**PF3D7_0402000 – Plasmodium RESA N-terminal domain-containing protein in Plasmodium falciparum**

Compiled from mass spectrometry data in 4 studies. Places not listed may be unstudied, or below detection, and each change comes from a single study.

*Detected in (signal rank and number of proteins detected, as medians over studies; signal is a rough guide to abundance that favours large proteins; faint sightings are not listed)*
- cultured cells (Plasmodium falciparum with Homo sapiens) [#230 of 2500 (1 study)]
- asexual blood stage (Plasmodium falciparum with Homo sapiens) [#350 of 5900 (1 study)]
- cultured cells [#500 of 3800 (2 studies, 160 to 840)]
- gametocytes [#600 of 4300 (1 study)]

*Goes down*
- DPL deletion vs wild type, day 6, in Plasmodium falciparum IGP2 gametocytes in cultured human red blood cells: 1.7x (n=4)